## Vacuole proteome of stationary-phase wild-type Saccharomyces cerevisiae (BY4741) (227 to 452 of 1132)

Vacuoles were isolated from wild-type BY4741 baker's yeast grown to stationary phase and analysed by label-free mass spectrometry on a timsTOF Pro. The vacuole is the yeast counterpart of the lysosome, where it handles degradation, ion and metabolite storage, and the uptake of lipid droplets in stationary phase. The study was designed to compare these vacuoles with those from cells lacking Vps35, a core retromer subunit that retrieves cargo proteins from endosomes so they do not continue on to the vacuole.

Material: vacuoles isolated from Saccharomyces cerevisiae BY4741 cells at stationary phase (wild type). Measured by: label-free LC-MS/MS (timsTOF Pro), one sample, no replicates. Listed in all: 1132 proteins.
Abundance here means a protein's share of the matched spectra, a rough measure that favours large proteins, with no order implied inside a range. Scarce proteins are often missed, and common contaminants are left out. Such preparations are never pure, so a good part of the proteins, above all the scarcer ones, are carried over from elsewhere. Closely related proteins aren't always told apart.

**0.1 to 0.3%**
gene_name	protein_name
ADE57	Bifunctional purine biosynthetic protein ADE5,7
ADK1	Adenylate kinase
AHP1	Peroxiredoxin AHP1
CAB5	Dephospho-CoA kinase CAB5
CDC12	Cell division control protein 12
COX4	Cytochrome c oxidase subunit 4, mitochondrial
CYS4	Cystathionine beta-synthase
DAK1	Dihydroxyacetone kinase 1
GLK1	Glucokinase-1
HBT1	Protein HBT1
LSB6	Phosphatidylinositol 4-kinase LSB6
MDH3	Malate dehydrogenase, peroxisomal
MDN1	Midasin
MMF1	Protein MMF1, mitochondrial
MRH1	Protein MRH1
MYO3	Myosin-3
NEO1	Phospholipid-transporting ATPase NEO1
NUP170	Nucleoporin NUP170
NVJ2	Nucleus-vacuole junction protein 2
OM45	Mitochondrial outer membrane protein OM45
PFK2	ATP-dependent 6-phosphofructokinase subunit beta
RPP0	Large ribosomal subunit protein uL10
RTN1	Reticulon-like protein 1
STI1	Heat shock protein STI1
TRR1	Thioredoxin reductase 1
UBA1	Ubiquitin-activating enzyme E1 1
VPS16	Vacuolar protein sorting-associated protein 16
VPS3	Vacuolar protein sorting-associated protein 3
VSB1	Vacuolar basic amino acid transporter VSB1
WTM1	Transcriptional modulator WTM1
YIL108W	Putative zinc metalloproteinase YIL108W
YPT32	GTP-binding protein YPT32/YPT11
ZRC1	Vacuolar zinc transporter ZRC1

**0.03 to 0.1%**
symbol	name
AAP1	Alanine/arginine aminopeptidase
ABP1	Actin-binding protein
ADE1	Phosphoribosylaminoimidazole-succinocarboxamide synthase
ADE17	Bifunctional purine biosynthesis protein ADE17
ADH3	Alcohol dehydrogenase 3, mitochondrial
AIM9	Altered inheritance of mitochondria protein 9, mitochondrial
ALD3	Aldehyde dehydrogenase [NAD(P)+] 2
ALO1	D-arabinono-1,4-lactone oxidase
ARA1	D-arabinose dehydrogenase [NAD(P)+] heavy chain
ARF1	ADP-ribosylation factor 1
ARO1	Pentafunctional AROM polypeptide
ARO8	Aromatic/aminoadipate aminotransferase 1
ARP2	Actin-related protein 2
ASN2	Asparagine synthetase [glutamine-hydrolyzing] 2
ATG22	Autophagy-related protein 22
ATG27	Autophagy-related protein 27
ATG42	Vacuolar serine-type carboxypeptidase ATG42
ATP5	ATP synthase subunit 5, mitochondrial
AYR1	NADPH-dependent 1-acyldihydroxyacetone phosphate reductase
BBC1	Myosin tail region-interacting protein MTI1
BCY1	cAMP-dependent protein kinase regulatory subunit
BZZ1	Protein BZZ1
CAM1	Elongation factor 1-gamma 1
CAR2	Ornithine aminotransferase
CCP1	Cytochrome c peroxidase, mitochondrial
CPR5	Peptidyl-prolyl cis-trans isomerase D
CRP1	Cruciform DNA-recognizing protein 1
CSR1	Phosphatidylinositol transfer protein CSR1
CTR1	Copper transport protein CTR1
DED81	Asparagine--tRNA ligase, cytoplasmic
DLD2	D-2-hydroxyglutarate--pyruvate transhydrogenase DLD2
DNF2	Phospholipid-transporting ATPase DNF2
DPS1	Aspartate--tRNA ligase, cytoplasmic
DYS1	Deoxyhypusine synthase
ECM14	Inactive metallocarboxypeptidase ECM14
ECM33	Cell wall protein ECM33
ECM38	Glutathione hydrolase proenzyme
EMP24	Endosomal protein P24B
ERG10	Acetyl-CoA acetyltransferase
ERG27	3-keto-steroid reductase ERG27
ERO1	Endoplasmic oxidoreductin-1
ERP1	Protein ERP1
EUG1	Protein disulfide-isomerase EUG1
FAB1	1-phosphatidylinositol 3-phosphate 5-kinase FAB1
FAT1	Very long-chain fatty acid transport protein
FMP42	Protein FMP42
FRS2	Phenylalanine--tRNA ligase alpha subunit
FTH1	Iron transporter FTH1
FUM1	Fumarate hydratase, mitochondrial
GAS1	1,3-beta-glucanosyltransferase GAS1
GAS3	Probable 1,3-beta-glucanosyltransferase GAS3
GDH1	NADP-specific glutamate dehydrogenase 1
GLC7	Serine/threonine-protein phosphatase PP1-2
GLR1	Glutathione reductase
GPH1	Glycogen phosphorylase
GRE3	NADPH-dependent aldose reductase GRE3
GRX2	Glutaredoxin-2
GUS1	Glutamate--tRNA ligase, cytoplasmic
GVP36	Protein GVP36
HIS4	Histidine biosynthesis trifunctional protein
HIS7	Imidazole glycerol phosphate synthase hisHF
HMG2	3-hydroxy-3-methylglutaryl-coenzyme A reductase 2
HSC82	ATP-dependent molecular chaperone HSC82
HSP10	10 kDa heat shock protein, mitochondrial
HSP12	12 kDa heat shock protein
HSP31	Glutathione-independent glyoxalase HSP31
HSP78	Heat shock protein 78, mitochondrial
HTB2	Histone H2B.2
HYP2	Eukaryotic translation initiation factor 5A-1
IDH1	Isocitrate dehydrogenase [NAD] subunit 1, mitochondrial
IFA38	Very-long-chain 3-oxoacyl-CoA reductase
ILS1	Isoleucine--tRNA ligase, cytoplasmic
INP54	Phosphatidylinositol 4,5-bisphosphate 5-phosphatase INP54
IST2	Increased sodium tolerance protein 2
IVY1	Protein IVY1
KES1	Oxysterol-binding protein homolog 4
KRE5	Killer toxin-resistance protein 5
LAT1	Dihydrolipoyllysine-residue acetyltransferase component of pyruvate dehydrogenase complex, mitochondrial
LCB1	Serine palmitoyltransferase 1
LSC2	Succinate--CoA ligase [ADP-forming] subunit beta, mitochondrial
LST8	Target of rapamycin complex subunit LST8
LYS21	Homocitrate synthase, mitochondrial
MDH2	Malate dehydrogenase, cytoplasmic
MDM20	N-terminal acetyltransferase B complex subunit MDM20
MHP1	MAP-homologous protein 1
MNN2	Alpha-1,2-mannosyltransferase MNN2
MNN5	Alpha-1,2-mannosyltransferase MNN5
MNR2	Manganese resistance protein MNR2
MPD1	Protein disulfide-isomerase MPD1
MVP1	Sorting nexin MVP1
MYO2	Myosin-2
NDE1	External NADH-ubiquinone oxidoreductase 1, mitochondrial
NIC96	Nucleoporin NIC96
NOP58	Nucleolar protein 58
NPT1	Nicotinate phosphoribosyltransferase
NSP1	Nucleoporin NSP1
NUP145	Nucleoporin NUP145
NUP157	Nucleoporin NUP157
NUP192	Nucleoporin NUP192
NUS1	Dehydrodolichyl diphosphate synthase complex subunit NUS1
PDA1	Pyruvate dehydrogenase E1 component subunit alpha, mitochondrial
PDR15	ATP-dependent permease PDR15
PMT1	Dolichyl-phosphate-mannose--protein mannosyltransferase 1
PNC1	Nicotinamidase
PRE10	Probable proteasome subunit alpha type-7
PRP43	Pre-mRNA-splicing factor ATP-dependent RNA helicase PRP43
PRX1	Peroxiredoxin PRX1, mitochondrial
PSA1	Mannose-1-phosphate guanyltransferase
RHO3	GTP-binding protein RHO3
RMD8	Sporulation protein RMD8
RNR2	Ribonucleoside-diphosphate reductase small chain 1
RNR4	Ribonucleoside-diphosphate reductase small chain 2
ROT2	Glucosidase 2 subunit alpha
RPG1	Eukaryotic translation initiation factor 3 subunit A
RPL17A	Large ribosomal subunit protein uL22A
RPL1A	Large ribosomal subunit protein uL1A
RPL23A	Large ribosomal subunit protein uL14A
RPL27A	Large ribosomal subunit protein eL27A
RPL2B	Large ribosomal subunit protein uL2B
RPL30	Large ribosomal subunit protein eL30
RPL6A	Large ribosomal subunit protein eL6A
RPL7A	Large ribosomal subunit protein uL30A
RPN1	26S proteasome regulatory subunit RPN1
RPN6	26S proteasome regulatory subunit RPN6
RPP2B	Large ribosomal subunit protein P2B
RPS14A	Small ribosomal subunit protein uS11A
RPS15	Small ribosomal subunit protein uS19
RPS16A	Small ribosomal subunit protein uS9A
RPS17B	Small ribosomal subunit protein eS17B
RPS18A	Small ribosomal subunit protein uS13A
RPS20	Small ribosomal subunit protein uS10
RPS31	Ubiquitin-ribosomal protein eS31 fusion protein
RPS5	Small ribosomal subunit protein uS7
RPS6A	Small ribosomal subunit protein eS6A
RPS7B	Small ribosomal subunit protein eS7B
RPS8A	Small ribosomal subunit protein eS8A
RTN2	Reticulon-like protein 2
RVB1	RuvB-like protein 1
RVB2	RuvB-like protein 2
SAH1	Adenosylhomocysteinase
SAM1	S-adenosylmethionine synthase 1
SAR1	Small COPII coat GTPase SAR1
SCL1	Proteasome subunit alpha type-1
SDH1	Succinate dehydrogenase [ubiquinone] flavoprotein subunit, mitochondrial
SEA4	SEH-associated protein 4
SEC17	Alpha-soluble NSF attachment protein
SEC23	Protein transport protein SEC23
SEC26	Coatomer subunit beta
SEC53	Phosphomannomutase
SHM1	Serine hydroxymethyltransferase, mitochondrial
SIL1	Nucleotide exchange factor SIL1
SLM1	Phosphatidylinositol 4,5-bisphosphate-binding protein SLM1
SMF3	Iron transporter SMF3
SNQ2	Protein SNQ2
SOD1	Superoxide dismutase [Cu-Zn]
SPE3	Spermidine synthase SPE3
SSA4	Heat shock protein SSA4
SSO2	Protein SSO2
SSZ1	Ribosome-associated complex subunit SSZ1
STE24	CAAX prenyl protease 1
STT3	Dolichyl-diphosphooligosaccharide--protein glycosyltransferase subunit STT3
SWH1	Oxysterol-binding protein homolog 1
TGL5	Triacylglycerol lipase 5
THR4	Threonine synthase
TIM50	Mitochondrial import inner membrane translocase subunit TIM50
TMA19	Translationally-controlled tumor protein homolog
TOH1	Probable circularly permuted 1,3-beta-glucanase YJL171C
TOR2	Serine/threonine-protein kinase TOR2
TSL1	Trehalose synthase complex regulatory subunit TSL1
UBX3	UBX domain-containing protein 3
UGP1	UTP--glucose-1-phosphate uridylyltransferase
VBA4	Vacuolar basic amino acid transporter 4
VMA10	V-type proton ATPase subunit G
VMA16	V-type proton ATPase subunit c''
VMA7	V-type proton ATPase subunit F
VNX1	Low affinity vacuolar monovalent cation/H(+) antiporter
VPS33	Vacuolar protein sorting-associated protein 33
VPS34	Phosphatidylinositol 3-kinase VPS34
VPS35	Vacuolar protein sorting-associated protein 35
VPS62	Vacuolar protein sorting-associated protein 62
WBP1	Dolichyl-diphosphooligosaccharide--protein glycosyltransferase subunit WBP1
YBR056W	Uncharacterized glycosyl hydrolase YBR056W
YCK3	Casein kinase I homolog 3
YCR023C	Major facilitator superfamily domain-containing protein YCR023C
YDJ1	Mitochondrial protein import protein MAS5
YEL043W	Uncharacterized protein YEL043W
YJL132W	Uncharacterized protein YJL132W
YKT6	Synaptobrevin homolog YKT6
YNL247W	Cysteine--tRNA ligase
YNR021W	UPF0674 endoplasmic reticulum membrane protein YNR021W
YNR034W-A	Uncharacterized protein YNR034W-A
YPQ1	Vacuolar lysine transporter YPQ1
YTM1	Ribosome biogenesis protein YTM1